**Proteome of mock-infected, DMSO-treated human A549-ACE2 lung cells (rows 1–430 of 4300)**

A549 lung adenocarcinoma cells engineered to express ACE2 were pretreated for 3 hours with DMSO, the vehicle for the adenosine analogue tubercidin, then mock-infected and harvested 24 hours later. They serve as the uninfected, untreated reference in a tubercidin antiviral experiment.

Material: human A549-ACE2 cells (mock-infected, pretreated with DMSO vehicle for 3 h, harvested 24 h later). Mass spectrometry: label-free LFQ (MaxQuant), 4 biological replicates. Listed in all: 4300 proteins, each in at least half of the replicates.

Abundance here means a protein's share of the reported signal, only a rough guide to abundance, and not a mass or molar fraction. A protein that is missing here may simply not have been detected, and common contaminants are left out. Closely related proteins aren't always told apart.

KRT18  2.9%
KRT8  2.5%
ACTG1  2.4%
ALDH1A1  2.2%
VIM  1.7%
GAPDH  1.4%
PKM  1.3%
ENO1  1.2%
ANXA2/ANXA2P2  1.2%
FLNA  1%
HSPA8  1%
TKT  0.9%
ANXA1  0.86%
PLEC  0.81%
FLNB  0.78%
H2BC17/H2BC21/H2BC3/…  0.76%
ALDOA  0.76%
HSP90AA1  0.74%
EEF1A1/EEF1A1P5  0.73%
G6PD  0.69%
H4C1  0.68%
AHNAK  0.68%
TUBA1B  0.67%
AKR1C3  0.67%
PRDX1  0.63%
AKR1B10  0.61%
HSPD1  0.61%
LDHA  0.57%
UGDH  0.55%
TPI1  0.55%
ALDH3A1  0.53%
NPM1  0.52%
YWHAZ  0.52%
ACTN4  0.52%
EEF2  0.5%
LDHB  0.5%
HSPA9  0.47%
TUBB4B  0.46%
PGK1  0.45%
TXN  0.45%
LMNA  0.45%
KRT7  0.44%
H1-2  0.43%
PGD  0.43%
PFN1  0.39%
CFL1  0.39%
H2AC20/H2AC18  0.36%
GPI  0.36%
AKR1B1  0.35%
HSP90AB1  0.35%
H2AX/H2AC1  0.35%
S100A6  0.35%
PPIA  0.34%
FASN  0.33%
MDH2  0.32%
NCL  0.32%
HSPA1A/HSPA1B  0.32%
HNRNPA2B1  0.31%
HSPA5  0.3%
HSP90B1  0.3%
HNRNPK  0.29%
SLC25A5  0.28%
TUBB  0.28%
H3C1/H3-4/H3-5  0.26%
VCP  0.26%
TMSB4X  0.26%
ATP5F1B  0.25%
HNRNPU  0.24%
ACLY  0.23%
HSPB1  0.23%
NQO1  0.22%
ATP5F1A  0.22%
NME2  0.21%
SPTAN1  0.21%
RPLP2  0.21%
AHNAK2  0.21%
MYH9  0.21%
VCL  0.2%
SPTBN1  0.2%
BASP1  0.2%
MSN  0.2%
GSTP1  0.19%
HNRNPM  0.19%
AKR1C1  0.19%
CLTC  0.19%
DYNC1H1  0.19%
PCBP1  0.19%
TAGLN2  0.19%
TLN1  0.18%
S100A4  0.18%
RPLP0/RPLP0P6  0.18%
P4HB  0.18%
CCT2  0.18%
LRPPRC  0.18%
CALM3/CALM2/CALM1  0.18%
HSPE1  0.17%
PDIA3  0.17%
CCT8  0.17%
RPS27A/UBA52/UBB/…  0.17%
YWHAE  0.16%
STIP1  0.16%
UBA1  0.16%
TPM3  0.16%
MAP1B  0.16%
HNRNPA1  0.16%
MYOF  0.15%
EEF1G  0.15%
ANXA4  0.15%
PRKDC  0.15%
RPS3A  0.15%
DPYSL2  0.15%
ANXA5  0.14%
IQGAP1  0.14%
RPL8  0.14%
PABPC1/PABPC3  0.14%
SLC3A2  0.14%
RPS4X  0.14%
RPSA  0.14%
CANX  0.14%
MTHFD1  0.14%
VDAC1  0.13%
EEF1D  0.13%
CCT4  0.13%
EIF5A/EIF5AL1  0.13%
PHB1  0.13%
S100A11  0.13%
EIF4A1  0.13%
TALDO1  0.13%
HSPA4  0.13%
HNRNPC  0.13%
SFPQ  0.12%
PTBP1  0.12%
DDX5  0.12%
CCT3  0.12%
TMSB10  0.12%, seen in 3 of 4
YBX1  0.12%
PYGB  0.12%
PPIB  0.12%
LGALS1  0.12%
PA2G4  0.12%
VDAC2  0.12%
EZR  0.12%
CCT5  0.12%
AHCY  0.12%
TGM2  0.11%
PLS3  0.11%
NONO  0.11%
ETFA  0.11%
CCT6A  0.11%
AARS1  0.11%
MDH1  0.11%
PHB2  0.11%
HADHA  0.11%
RPS3  0.11%
SFN  0.11%
PRDX6  0.1%
KPNB1  0.1%
SQSTM1  0.1%
RPL4  0.1%
DDX3X  0.1%
GDI2  0.1%
HNRNPH1  0.1%
GOT2  0.1%
UCHL1  0.1%
RPS14  0.099%
DNM1  0.099%
DHX9  0.098%
CSE1L  0.097%
YWHAQ  0.097%
EPRS1  0.097%
RPS2  0.097%
LASP1  0.096%
TXNRD1  0.095%
RPS18  0.095%
ILF3  0.094%
ATIC  0.094%
TUFM  0.094%
ACTN1  0.093%
RPL13  0.093%
RPL7A  0.093%
CALR  0.092%
RPL3  0.092%
PARK7  0.092%
CCT7  0.092%
TCP1  0.091%
ATP2A2  0.091%
RPL17  0.091%
RPL6  0.089%
PCNA  0.089%
PDCD6IP  0.088%
CBR1  0.088%
CLIC1  0.088%
TRIM28  0.088%
PGAM1  0.088%
SYNCRIP  0.087%
CAST  0.087%
PDIA4  0.087%
AGR2  0.086%
RPS25  0.086%
RPS19  0.085%
HSPH1  0.085%
RPS13  0.085%
CSTB  0.084%
S100A10  0.084%
SND1  0.084%
RAB1A  0.084%
RPL23  0.083%
RRBP1  0.083%
GSR  0.081%
RAN  0.081%
RPS28  0.08%
RPL12  0.079%
IDH1  0.079%
CAP1  0.079%
FKBP4  0.078%
RPL10A  0.077%
MATR3  0.077%
CPS1  0.077%
MVP  0.076%
PRDX5  0.076%
MAP4  0.075%
KYNU  0.075%
RPL18  0.075%
GANAB  0.073%
LMNB1  0.073%
GCN1  0.072%
HNRNPA0  0.072%
RBMX  0.072%
PPP2R1A  0.072%
IMMT  0.072%
HDGF  0.071%
PDIA6  0.071%
XRCC6  0.07%
PRDX3  0.07%
EIF4G1  0.069%
HNRNPL  0.069%
COTL1  0.067%
RPS5  0.067%
YWHAB  0.067%
RACK1  0.067%
SERBP1  0.067%
TRAP1  0.067%
RPL31  0.067%
MIF  0.066%
GARS1  0.066%
CTSD  0.066%
AIFM1  0.066%
RPS8  0.066%
BLVRB  0.066%
YWHAG  0.065%
RPS7  0.065%
KHSRP  0.065%
NPEPPS  0.065%
ACTC1/ACTA2/ACTG2/…  0.064%
RPS20  0.064%
DDX21  0.063%
H2BC9/H2BC18/H2BC14/…  0.063%
ITGB1  0.062%
RUVBL1  0.062%
EIF4B  0.062%
SET/SETSIP  0.061%
RNH1  0.061%
PSMA1  0.061%
CKAP4  0.061%
EIF3A  0.06%
FUBP1  0.06%
RPS11  0.06%
CTTN  0.059%
RPL11  0.059%
TARS1  0.059%
RPN1  0.059%
RPL23A  0.058%
ASPH  0.058%
PCBP2  0.058%
WDR1  0.058%
ETFB  0.057%
CS  0.057%
POR  0.057%
ECH1  0.057%
PSMC2  0.057%
PAICS  0.057%
RPL7  0.057%
TPM4  0.056%
ECHS1  0.056%
C1QBP  0.056%
GNL3  0.056%
RPL26  0.055%
AKR1C2  0.055%
RPS21  0.055%
RPS9  0.055%
PLIN3  0.055%
RPS15A  0.055%
CAND1  0.055%
ATP1A1  0.054%
IARS1  0.054%
BANF1  0.054%
PSMD1  0.054%
HUWE1  0.053%
PSMA3  0.053%
RPL22  0.053%
MYL6  0.053%
PSAT1  0.053%
DLST  0.052%
MKI67  0.052%
HADHB  0.052%
ILF2  0.052%
RAD23B  0.052%
XRCC5  0.052%
RAB11B  0.051%
PPA1  0.051%
CACYBP  0.051%
NSFL1C  0.051%
LRRC59  0.05%
FH  0.05%
RAB7A  0.05%
FSCN1  0.05%
NACA  0.05%
RARS1  0.05%
MARCKS  0.05%
RPS10/RPS10P5  0.05%
PSMD11  0.049%
NAMPT  0.049%
DDX1  0.049%
TMPO  0.049%
KIF5B  0.049%
G3BP1  0.049%
DSTN  0.049%
RPS6  0.049%
EPHX1  0.049%
SLC25A3  0.048%
RPL5  0.048%
TFRC  0.048%
UQCRC2  0.048%
RPLP1  0.048%
MCM6  0.048%
PSMA6  0.048%
PFKP  0.048%
PSMC3  0.048%
HNRNPD  0.048%
CAPN2  0.048%
NUDC  0.047%
PRKCSH  0.047%
PSMD2  0.047%
SEPTIN9  0.047%
PARP1  0.047%
PSMA7  0.047%
APEX1  0.047%
PTGES3  0.046%
RUVBL2  0.046%
SRSF3  0.045%
PEBP1  0.045%
IMPDH2  0.045%
RAB10  0.044%
USP5  0.044%
GSTO1  0.044%
SOD1  0.044%
KTN1  0.044%
ACAT1  0.044%
GOT1  0.044%
NUMA1  0.043%
DSP  0.043%
RPL9  0.043%
SSB  0.043%
EEF1B2  0.043%
SHMT2  0.043%
HMOX1  0.043%
CLTA  0.043%
KHDRBS1  0.043%
PDLIM1  0.043%
HNRNPF  0.043%
HDLBP  0.043%
RANBP2  0.042%
DDX39B  0.042%
ALDOC  0.042%
TJP1  0.042%
PSMA5  0.042%
RPS17  0.042%
CTNNA1  0.041%
RRP12  0.041%
RPL24  0.041%
YARS1  0.041%
PLA2G4A  0.041%
PSMC6  0.041%
EIF6  0.041%
RPL14  0.041%
HNRNPH3  0.041%
HSD17B4  0.041%
IPO5  0.041%
SDHA  0.041%
CAPZB  0.041%
UGP2  0.04%
ARHGDIA  0.04%
DNAJA1  0.04%
HSD17B10  0.04%
HINT1  0.04%
SUCLG2  0.04%
DDX17  0.04%
COPA  0.04%
UQCRC1  0.04%
AP2B1  0.04%
HMGA1  0.039%
RPS27  0.039%
HNRNPDL  0.039%
SUPT16H  0.039%
MCM3  0.039%
AHSA1  0.039%
LARS1  0.039%
RPS12  0.039%
RTN4  0.038%
CRYZ  0.038%
SERPINB1  0.038%
PSAP  0.038%
EIF4H  0.038%
HNRNPR  0.038%
TNPO1  0.038%
PSMB5  0.038%
ANXA7  0.038%
ARF1  0.038%
VPS35  0.038%
TPM1  0.038%
PSMC5  0.038%
LTA4H  0.037%
KARS1  0.037%
RNPEP  0.037%
MAPRE1  0.037%
RPS16  0.037%
SF3B1  0.037%
CBX3  0.037%
CAD  0.037%
CSRP1  0.037%

Keratins 8 and 18 lead the list together with actin and vimentin; the keratins reflect the epithelial origin of the line. The aldehyde dehydrogenases ALDH1A1 and ALDH3A1 and the NADPH-dependent reductases AKR1C3 and AKR1B10 also rank among the most abundant proteins.